Pseudomonas aeruginosa MmcQ/YjbR family DNA-binding protein (PA1995)

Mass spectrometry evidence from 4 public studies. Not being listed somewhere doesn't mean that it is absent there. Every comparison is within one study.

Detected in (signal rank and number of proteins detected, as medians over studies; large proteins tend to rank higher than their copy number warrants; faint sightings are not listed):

• cultured cells	no. 2000 of 3800 (4 studies, 1600 to 2300)

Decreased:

• oxaborole-resistant mutant 5 vs wild type, in Pseudomonas aeruginosa cultured in LB medium to early stationary phase: 1.7x (n=4)
• oxaborole-resistant mutant 7 vs wild type, in Pseudomonas aeruginosa cultured in LB medium to early stationary phase: 1.7x (n=4)
• oxaborole-resistant mutant 10 vs wild type, in Pseudomonas aeruginosa cultured in LB medium to early stationary phase: 2.2x (n=4)
• oxaborole-resistant mutant 11 vs wild type, in Pseudomonas aeruginosa cultured in LB medium to early stationary phase: 2.9x (n=4)